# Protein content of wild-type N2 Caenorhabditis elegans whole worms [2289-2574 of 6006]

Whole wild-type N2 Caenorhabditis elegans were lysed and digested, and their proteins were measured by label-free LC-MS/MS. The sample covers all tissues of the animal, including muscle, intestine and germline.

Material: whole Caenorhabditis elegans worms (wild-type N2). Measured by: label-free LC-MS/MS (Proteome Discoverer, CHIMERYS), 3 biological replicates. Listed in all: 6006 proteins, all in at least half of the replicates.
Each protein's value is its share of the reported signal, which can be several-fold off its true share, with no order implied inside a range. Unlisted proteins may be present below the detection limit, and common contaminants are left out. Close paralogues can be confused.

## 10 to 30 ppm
symbol	protein id	protein name
aatf-1	Q9GUM5	AATF homolog
acn-1	Q18581	Inactive angiotensin-converting enzyme-related protein
acox-1.3	O62138	Acyl-coenzyme A oxidase acox-1.3
alh-5	O44555	Aldehyde dehydrogenase
ant-1.4	G5EFU2	ADP/ATP translocase
apc-1	A0A8S4SMQ7	Anaphase-promoting complex subunit 1
apm-1	O01755	MHD domain-containing protein
aps-1	O16369	AP complex subunit sigma
asp-14	Q94271	Peptidase A1 domain-containing protein
asps-1	Q17425	TUG-UBL1 domain-containing protein
atg-18	O16466	Autophagy-related protein 18
atg-3	Q9N369	Autophagy_act_C domain-containing protein
B0035.15	Q17439	Uncharacterized protein B0035.15
B0228.7	Q09438	S-methyl-5'-thioadenosine phosphorylase
B0379.1	Q9XU45	Uncharacterized protein
B0393.3	Q17492	F-box domain-containing protein
baf-1	Q03565	Barrier-to-autointegration factor 1
bas-1	H2KYG4	Biogenic Amine Synthesis related
C01G10.9	Q93169	Methylthioribose-1-phosphate isomerase
C05D9.3	A0A4V0IN84	I-EGF_1 domain-containing protein
C10C5.4	Q17899	N-acyl-aliphatic-L-amino acid amidohydrolase
C16C10.2	Q09462	Probable U3 small nucleolar RNA-associated protein 11
C16C10.4	Q09250	Probable histone deacetylase complex subunit SAP18
C16C10.8	Q09464	Uncharacterized protein C16C10.8
C24B9.3	O76430	VWFA domain-containing protein
C24D10.6	O44133	CHCH domain-containing protein
C25H3.7	Q8MQC1	GST_C_6 domain-containing protein
C30H6.8	Q9XVR3	Thioredoxin domain-containing protein
C34C12.2	Q09495	Fibronectin type-III domain-containing protein
C39H7.1	Q18553	Protein kinase domain-containing protein
C43E11.9	P91154	60S ribosome subunit biogenesis protein NIP7 homolog
C44H4.4	G5EE16	Chorein N-terminal domain-containing protein
C48B6.2	O01513	U3 small nucleolar ribonucleoprotein protein imp3
C56A3.5	Q18877	FTH domain-containing protein
cas-2	O02096	C-CAP/cofactor C-like domain-containing protein
ccct-1	Q9U2M8	Coiled-coil and C2 domain-containing protein 1-like
ccr-4	G5EE09	poly(A)-specific ribonuclease
cdap-2	Q6A573	CD2AP homolog
cdc-73	Q9N5U5	Cell division cycle protein 73
ced-10	Q03206	Ras-related protein ced-10
CELE_D1054.3	Q18949	SGS domain-containing protein
CELE_D2030.3	P90790	Fanconi anemia group I protein
CELE_D2092.4	P91194	Thioredoxin domain-containing protein
CELE_E02H4.6	G5EFL7	Protein kinase domain-containing protein
CELE_F01F1.2	Q19093	COX assembly mitochondrial protein
CELE_F02E9.1	O01314	Protein yippee-like
CELE_F07E5.5	P91223	CCHC-type domain-containing protein
CELE_F10D2.10	O16919	AB hydrolase-1 domain-containing protein
CELE_F11D5.1	H2KZQ0	PH domain-containing protein
CELE_F12F6.1	G5EE62	DDE_Tnp_1_7 domain-containing protein
CELE_F17C8.9	C0P278	Aspartate dehydrogenase domain-containing protein
CELE_F17E9.4	O61522	Transthyretin-like family protein
CELE_F20D1.3	Q93535	Protein Skeletor
CELE_F22G12.4	O45398	FYVE-type domain-containing protein
CELE_F31D4.2	O45417	Sugar phosphate phosphatase
CELE_F39H2.3	G5EE11	GCV_T domain-containing protein
CELE_F42F12.4	Q20340	Acireductone dioxygenase
CELE_F47B7.2	H2KZY5	Sulfhydryl oxidase
CELE_F48E3.4	Q9GPA1	Peptidase S1 domain-containing protein
CELE_F53H1.4	O45075	PHD-type domain-containing protein
CELE_F55A12.5	O01756	Vezatin
CELE_F57H12.6	O45097	DUF148 domain-containing protein
CELE_F58A6.1	Q20959	Delta(3,5)-Delta(2,4)-dienoyl-CoA isomerase, mitochondrial
CELE_H20J04.9	Q4W5T6	Methyltransf_11 domain-containing protein
CELE_H34I24.2	O76672	CUB domain-containing protein
CELE_JC8.2	Q9NAQ2	WD_REPEATS_REGION domain-containing protein
CELE_K02B12.7	P90904	Arf-GAP domain-containing protein
CELE_K03B8.6	Q21182	Uncharacterized protein
CELE_K06G5.1	Q9XUT9	VWFA domain-containing protein
CELE_K07A12.1	P90919	Nulp1-pending protein
CELE_M01B12.4	H2KZB7	MAP7 domain-containing protein 2
CELE_M05D6.5	B7WN91	HIG1 domain-containing protein
CELE_M106.3	Q0G840	Prostaglandin reductase 2
CELE_R04B5.5	Q21702	Sorbitol dehydrogenase
CELE_R05D11.9	Q95ZR2	DEP domain-containing protein
CELE_R07E5.7	Q21821	Uncharacterized protein
CELE_R102.2	Q21888	DUF4440 domain-containing protein
CELE_R119.3	O61709	NAD(P)-binding protein
CELE_R11H6.5	O62349	DZF domain-containing protein
CELE_T02H6.1	A9D0C6	WD_REPEATS_REGION domain-containing protein
CELE_T03F7.7	Q8I4G3	CRAL-TRIO domain-containing protein
CELE_T04G9.7	Q9TXQ6	RxLR effector protein
CELE_T06E6.1	O45757	Ribosome biogenesis protein NSA1
CELE_T13H5.8	Q95QB1	Cleft lip and palate transmembrane protein 1-like protein
CELE_T14B4.1	Q22484	SpoU_methylase domain-containing protein
CELE_T24C12.3	Q22721	PfkB domain-containing protein
CELE_T24G10.2	Q22749	SWIB/MDM2 domain-containing protein
CELE_T25B9.1	Q22768	Aminotran_1_2 domain-containing protein
CELE_T28C6.7	X5M5W2	Kinesin motor domain-containing protein
CELE_W05B5.1	F5GUH2	Uncharacterized protein
CELE_W07E6.2	Q9TYV3	NLE domain-containing protein
CELE_Y105C5A.8	Q2HQL2	DUF19 domain-containing protein
CELE_Y105E8A.11	Q9NEY7	Bola-like protein
CELE_Y10G11A.1	Q95ZJ9	5'-nucleotidase
CELE_Y111B2A.12	E0R7L2	WD_REPEATS_REGION domain-containing protein
CELE_Y111B2A.3	Q9NEM5	Helicase sen1
CELE_Y37E11AM.3	U4PBL3	3-dehydrosphinganine reductase
CELE_Y37E11B.5	Q9TYN2	tRNA-dihydrouridine(47) synthase
CELE_Y41D4A.4	U4PRX8	Transmembrane 9 superfamily member
CELE_Y41D4B.11	Q95Y11	DUF1014-domain-containing protein
CELE_Y44A6D.5	Q9XXD8	Branched-chain-amino-acid aminotransferase
CELE_Y47G6A.33	A5A8P5	C-type LECtin
CELE_Y47G6A.7	Q9N3S9	TPT domain-containing protein
CELE_Y51F10.7	Q8TA47	ML domain-containing protein
CELE_Y57E12AL.6	Q9N336	Uncharacterized protein
CELE_Y92H12BR.2	Q9BPN9	FoP_duplication domain-containing protein
CELE_ZC412.3	A0A1C3NSL5	Sushi domain-containing protein
CELE_ZC443.3	Q23321	Glutamic acid-rich protein-like
cfim-1	Q93716	Cleavage and polyadenylation specificity factor subunit 5
cgp-1	Q18905	GTP-binding protein cgp-1
clec-1	Q22966	C-type lectin domain-containing protein
col-122	Q22183	Col_cuticle_N domain-containing protein
coq-3	O18235	Ubiquinone biosynthesis O-methyltransferase, mitochondrial
coq-6	O01884	Ubiquinone biosynthesis monooxygenase COQ6, mitochondrial
cpz-2	P92005	cathepsin X
crn-2	G5EG18	Cell death-related nuclease 2
csc-1	O45952	Chromosome segregation and cytokinesis defective protein 1
ctb-1	P24890	Cytochrome b
ctnb-1	P91401	DUF1716 domain-containing protein
cyn-8	P52016	Peptidyl-prolyl cis-trans isomerase 8
daf-25	Q9N3Q8	Dauer abnormal formation protein 25
dcp-66	G5ED89	Transcription factor dcp-66
ddp-1	Q9N408	Mitochondrial import inner membrane translocase subunit Tim8
ddx-10	Q9N478	RNA helicase
ddx-23	Q95QN2	RNA helicase
ddx-52	Q21736	RNA helicase
dnj-2	Q17433	DnaJ homolog dnj-2
dnj-23	Q22751	J domain-containing protein
dur-1	Q7JLY3	Dauer Up-Regulated
ego-1	G5EBQ3	RNA-directed RNA polymerase
eif-1	Q967F1	SUI1 domain-containing protein
ekl-1	Q19731	Tudor domain-containing protein
elpc-3	Q23651	Elongator complex protein 3
endu-2	Q9GYM9	Endoribonuclease
ergo-1	O61931	Piwi-like protein ergo-1
erh-2	Q20057	Enhancer of rudimentary homolog 2
exo-3	G5EBR7	DNA-(apurinic or apyrimidinic site) endonuclease
exos-2	Q95XD0	Exosome complex component RRP4 homolog
exos-8	Q95QG7	Ribosomal RNA-processing protein 43
F10C2.4	P90829	DNA polymerase delta catalytic subunit
F25B5.6	Q09509	Putative folylpolyglutamate synthase
F35C8.5	Q20027	Cholesterol 25-hydroxylase-like protein
F36G3.2	Q09318	Uncharacterized protein F36G3.2
faah-1	Q17449	Fatty acid amide hydrolase 1
faah-2	Q17447	Amidase domain-containing protein
fat-3	Q23221	Delta(6)-fatty-acid desaturase fat-3
fkb-4	Q23338	peptidylprolyl isomerase
flad-1	Q22017	Probable FAD synthase
gana-1	Q21801	Alpha-galactosidase
ges-1	Q04457	Gut esterase 1
gld-2	O17087	Poly(A) RNA polymerase gld-2
glrx-21	Q9N4P2	Glutaredoxin domain-containing protein
golg-2	Q19989	GOLGA2L5 domain-containing protein
gop-2	P46577	GPN-loop GTPase 1
grld-1	H2KYB8	Glutamate Receptor Level Decreased
gst-38	O45451	Glutathione S-Transferase
guk-1	A5HU98	guanylate kinase
haf-3	O17895	HAlF transporter (PGP related)
him-3	G5EBG0	HORMA domain-containing protein
hmg-5	Q94234	HMG box-containing protein 5
hmp-1	A5JYX3	Alpha-catenin-like protein hmp-1
hmp-2	H2L2I2	Beta-catenin-like protein hmp-2
hpo-27	K8ERU3	Maestro heat-like repeat-containing protein family member 1 homolog
hpo-40	Q23647	Hypersensitive to pore-forming toxin protein 40
hum-8	U4PBY2	Myosin motor domain-containing protein
itx-1	A0A078BS63	InTestinal NeureXin-like
klp-12	G5EGS3	Kinesin-like protein klp-12
let-268	Q20679	Multifunctional procollagen lysine hydroxylase and glycosyltransferase
lim-9	A0A0K3AQM0	LIM domain family
lin-37	Q23482	Uncharacterized protein
lin-45	V6CKR7	Non-specific serine/threonine protein kinase
lmd-3	A0A486WXA9	LysM domain-containing protein
lmtr-2	Q9N2U6	Ragulator complex protein LAMTOR2 homolog
lntl-1	H2KYP1	LIN-24 (Twenty-four) Like
lpd-8	Q21915	NFU1 iron-sulfur cluster scaffold homolog, mitochondrial
lron-9	O02329	ELRR (Extracellular Leucine-Rich Repeat) ONly
lsm-6	Q95XN6	Sm domain-containing protein
lst-4	Q8I4E2	Sorting nexin lst-4
lys-8	Q09975	LYSozyme
mans-2	Q18788	Mannosyl-oligosaccharide 1,2-alpha-mannosidase mans-2
mdt-9	Q0KHC0	Guanine nucleotide exchange factor MSS4
mek-1	Q21307	Dual specificity mitogen-activated protein kinase kinase mek-1
mep-1	Q21502	MOG interacting and ectopic P-granules protein 1
mex-3	Q95R07	Muscle EXcess
mif-1	Q9U228	MIF (Macrophage migration Inhibitory Factor) related
miga-1	Q21096	MItoGuArdin homolog
mogs-1	Q19426	Mannosyl-oligosaccharide glucosidase
mop-25.1	Q21643	MO25 (MOuse embryo scaffolding Protein) homolog
mop-25.2	O18211	MO25-like protein 2
morc-1	Q23243	ATPase morc-1
mrck-1	O01583	Serine/threonine-protein kinase mrck-1
mrpl-2	O45110	Ribosomal_L2_C domain-containing protein
mrpl-22	Q9XX18	39S ribosomal protein L22, mitochondrial
mrpl-24	P91353	Large ribosomal subunit protein uL24m
mrpl-39	Q4W5T0	Mitochondrial Ribosomal Protein, Large
mrpl-47	Q2L6V2	Mitochondrial Ribosomal Protein, Large
mrpl-50	Q22623	39S ribosomal protein L50, mitochondrial
mrps-23	P34748	Small ribosomal subunit protein mS23
mrps-35	Q9NEI6	MRP-S28 domain-containing protein
mrt-2	G5EC44	Cell cycle checkpoint protein RAD1 homolog mrt-2
msa-1	P91844	Microfilaria Surface-Associated protein
natc-2	O16486	N-acetyltransferase domain-containing protein
nbet-1	G5EEU1	BET1 homolog
nep-2	O44857	Neprilysin-2
nft-1	O76463	Nitrilase and fragile histidine triad fusion protein NitFhit
nol-10	Q19974	NUC153 domain-containing protein
nol-16	Q94402	Nucleolar protein 16
nos-3	A0A7R9XMZ3	Nanos-type domain-containing protein
npp-25	Q9XWV0	Transmembrane protein 33 homolog
nrd-1	O01864	NRD (Yeast Nuclear pre-mRNA Down-regulation) homolog
nrde-1	Q17968	Dynein regulatory complex subunit 7
nstp-5	O02345	Nucleotide Sugar TransPorter family
ntl-4	W6RTE4	NOT-Like (Yeast CCR4/NOT complex component)
nuc-1	Q17778	Deoxyribonuclease-2
odr-4	Q8I7F8	Odorant response abnormal protein 4
pak-1	Q17850	Serine/threonine-protein kinase pak-1
pcyt-2.2	Q18524	ethanolamine-phosphate cytidylyltransferase
pfd-1	Q17827	Probable prefoldin subunit 1
pid-4	O44749	Protein pid-4
pinn-4	Q9NAF9	Peptidyl-prolyl cis-trans isomerase
png-1	Q9TW67	Peptide-N(4)-(N-acetyl-beta-glucosaminyl)asparagine amidase
pnn-1	Q95ZQ5	Pinin_SDK_memA domain-containing protein
ppfr-1	G5ECH5	Serine/threonine-protein phosphatase 4 regulatory subunit 1
ppfr-2	P91198	Protein Phosphatase Four Regulatory subunit
pqn-70	Q7JLH5	Prion-like-(Q/N-rich)-domain-bearing protein
pri-2	O02334	DNA primase large subunit
prp-31	Q9N592	U4/U6 small nuclear ribonucleoprotein Prp31
pus-1	Q9XXN0	PseudoU_synth_1 domain-containing protein
R05D3.9/R05D3.10	P34542	Uncharacterized protein R05D3.9
R107.2	P32740	ATP-dependent (S)-NAD(P)H-hydrate dehydratase
rbm-22	Q22412	Pre-mRNA-splicing factor RBM22
rbm-5	Q9BIC2	RNA Binding Motif protein homolog
rnp-6	Q9N3S4	Poly(U)-binding-splicing factor rnp-6
rpb-3	Q93338	RPOLD domain-containing protein
rpb-7	Q9N3C9	DNA-directed RNA polymerase II subunit RPB7
rpoa-49	Q95X83	RNA POlymerase I (A) subunit
rsd-3	Q18453	ENTH domain-containing protein
sac-2	Q9U330	SAC domain-containing protein
sec-6	Q19262	Exocyst complex component 3
set-18	Q8I4F7	Histone-lysine N-methyltransferase set-18
sid-3	Q10925	Tyrosine-protein kinase sid-3
snf-3	G5EBN9	Sodium- and chloride-dependent betaine transporter
spcs-1	O44953	Signal peptidase complex subunit 1
spds-1	B4E3X6	PABS domain-containing protein
sph-1	O44511	MARVEL domain-containing protein
sptl-2	Q20375	Serine palmitoyltransferase 2
srp-6	G5EFH4	SERPIN domain-containing protein
ssp-34	Q23246	Sperm-specific class P protein 34
suf-1	Q19866	Suf domain-containing protein
sun-1	Q20924	Sun domain-containing protein 1
swsn-7	Q09441	SWI/SNF chromatin remodeling complex subunit swsn-7
syx-4	P91409	Putative syntaxin-4
T26G10.1	P34580	Putative ATP-dependent RNA helicase T26G10.1
taco-1	Q965T4	Translational Activator of Cytochrome c Oxidase
tag-250	P34344	Putative protein tag-250
tag-297	G5EFR0	ShKT domain-containing protein
tag-72	Q9XVS1	mRNA cap guanine-N(7) methyltransferase
tat-1	Q9U280	Phospholipid-transporting ATPase tat-1
teg-1	Q9NAH3	Tumorous Enhancer of Glp-1(Gf)
thoc-5	C2BR94	THO Complex (Transcription factor/nuclear export) subunit
trm-1	Q23270	tRNA (guanine(26)-N(2))-dimethyltransferase
tsg-101	O76258	Tumor Susceptibility Gene homolog
tsp-8	Q19983	Tetraspanin
ttr-59	H2KYJ2	TransThyretin-Related family domain
tyr-4	O01497	TYRosinase
ubl-5	P91302	Ubiquitin-like protein 5
ubr-4	A0A0S4XR36	UBR-type domain-containing protein
ule-4	O62053	UPF0375 protein ule-4
unc-59	Q9U334	Septin
unc-73	O61528	Guanine nucleotide exchange factor UNC-73A
unc-95	Q9NEZ5	LIM domain-containing protein unc-95
usip-1	Q23652	U6 snRNA-specific terminal uridylyltransferase
usp-39	O44787	Ubiquitin Specific Protease
usp-48	G5ECC7	Ubiquitin carboxyl-terminal hydrolase usp-48
vha-20	Q9XTY9	Vacuolar H ATPase
vha-7	B2MZD0	V-type proton ATPase 116 kDa subunit a 4
vps-45	H2KYN0	Related to yeast Vacuolar Protein Sorting factor
vps-60	O16458	Related to yeast Vacuolar Protein Sorting factor
wdr-5.1	Q17963	WD repeat-containing protein wdr-5.1
xpo-3	W6RQY2	Exportin-T
Y105C5B.9	Q9NAM7	Phytanoyl-CoA dioxygenase domain-containing protein 1 homolog
Y39A3CL.4	A0A8S4QCF9	TLDc domain-containing protein
Y71F9B.2	Q9N4G7	Phosphatidate cytidylyltransferase, mitochondrial
yif-1	Q2PJ77	Protein YIF1
ZK1098.4	P34604	Translation initiation factor eIF2B subunit alpha
ZK686.2	P34668	Putative ATP-dependent RNA helicase ZK686.2